## Os10g0138100 Probable aldehyde oxidase 1 in Oryza sativa

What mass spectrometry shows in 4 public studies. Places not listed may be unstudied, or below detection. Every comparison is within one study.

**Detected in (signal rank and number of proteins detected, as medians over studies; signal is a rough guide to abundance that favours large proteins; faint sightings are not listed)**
* leaf | #860 of 3000 (3 studies, 440 to 2100)
* leaf (Oryza sativa with Magnaporthe oryzae) | #1200 of 2300 (1 study)
* seed | #2600 of 6000 (1 study)

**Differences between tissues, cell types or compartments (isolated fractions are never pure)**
* seed vs leaf, in Oryza sativa: 4.5× higher (n=3)